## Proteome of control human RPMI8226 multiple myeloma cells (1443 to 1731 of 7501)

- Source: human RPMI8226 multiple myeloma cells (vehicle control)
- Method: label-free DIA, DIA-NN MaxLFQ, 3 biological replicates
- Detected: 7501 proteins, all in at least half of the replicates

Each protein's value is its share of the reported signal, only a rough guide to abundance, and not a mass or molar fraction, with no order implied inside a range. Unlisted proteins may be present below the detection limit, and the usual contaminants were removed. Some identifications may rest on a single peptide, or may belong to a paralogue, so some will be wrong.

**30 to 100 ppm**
ABCF2; ABCF3; ACBD3; ACP6; ACSL3; ACSS1; ACYP1; ADA; AGK; AGMAT; AKR1B1; ALDH18A1; ALDH6A1; ALG3; AP3D1; AP3M1; APOBEC3G; APOL2; AQR; ARHGEF18; ATP6V0A1; ATXN2L; BACC1; BROX; BTF3; BTF3L4; C11orf98; CAB39.
CAB39L; CAPNS1; CARM1; CAST; CBFB; CC2D1A; CCDC124; CDC23; CDC73; CDK11A; CDK6; CELF2; CEPT1; CERS2; CHORDC1; CHTOP; CIAO2A; CKS1B; CNOT1; CNP; CNPY3; COA6; COA7; COIL; COPS3; COPS6; COX20; CPSF7.
CREG1; CSDE1; CYC1; CZIB; DAP3; DARS2; DDX24; DDX27; DEPTOR; DNAJA3; DNAJC19; DNAJC2; DNAJC7; DNAJC8; DNM1; DNMT1; DOCK2; DPP7; DPYSL4; EBNA1BP2; EHD1; EIF1AY; EIF2B3; EIF2B5; EIF2D; EIF4EBP1; EIF4G2; EMC1.
EMD; EML2; ENOPH1; ERG28; ERH; EXOSC8; FADS2; FAHD2A; FAM174B; FDXR; FERMT1; FLOT2; FMNL1; FXR2; GADD45GIP1; GAPVD1; GATAD2B; GEMIN5; GGCT; GHITM; GLRX; GLYR1; GNAS; GNB2; GNG7; GOLPH3L; GPAA1; GTF2F1.
GTSF1; HARS2; HDAC3; HEATR3; HECTD1; HNRNPCL3/HNRNPCL1/HNRNPCL4; HPCAL1; HSD17B11; HSDL2; HSPA13; IKZF3; IL16; IMPDH1; ISOC1; ITGB2; ITGB7; JCHAIN; JPT2; KCNAB2; KIF2A; KPNA1; KPNA2; LAMP2; LAMTOR3; LARP4B; LGMN; LIMS1; LPCAT1.
LRRFIP1; LUC7L3; LYPLA2; LYRM7; M6PR; MACROD1; MAGT1; MAN2A1; MAPK3; MCFD2; ME1; MESD; METAP1; MIPEP; MOGS; MRPL11; MRPL18; MRPL39; MRPL46; MRPL47; MRPL53; MRPL9; MRPS7; MSH2; MT-CO1; MTAP; MTHFD1L; MTREX.
NAA10; NAPG; NAPRT; NAT10; NDUFB5; NDUFS6; NFIA; NFKB2; NIF3L1; NOB1; NOC3L; NPC1; NSUN2; NT5DC1; NUDCD1; NUMA1; NUP155; NUP62; NUP98; NXF1; OGDH; OSGEP; OSTF1; PAK4; PANK4; PCYT1A; PDCD11; PDE12.
PDIA5; PDLIM1; PFAS; PGAM5; PGK2; PLD3; PLPBP; PMM2; PNPT1; POFUT1; POLDIP2; PPIG; PPP4R3A; PPWD1; PRKAR2A; PRPF4; PRRC2C; PSIP1; PSMD5; PSMG3; PTP4A2; PTPN1; PTPRA; PTRH2; PUS7; PYCR1; PYGB; PYM1.
QPRT; RABIF; RAD21; RAE1; RBM3; RBM34; RCN1; RFC5; RIF1; RRM2; RRP1B; RSU1; SCAMP3; SEPHS1; SEPTIN9; SESN2; SLC25A11; SMARCD2; SMC2; SNRPB2; SNX5; SON; SRRM1; STAT1; STAT3; SUCLA2; SUMO1; SUPT5H.
TBCE; TBL3; TES; TFAM; THEMIS; THOC2; THOC5; THOP1; TIPRL; TM9SF4; TMED4; TMEM123; TMEM33; TMX4; TP53RK; TRA2A; TRIM24; TSC2; TSNAX; TSR1; TST; TTC1; UBE2J1; UBE2O; UBXN1; UCHL3; UFL1; USP39.
VAMP8; VPS53; VTA1; WDR36; WDR43; WDR5; YTHDF2; ZRANB2; ZZEF1.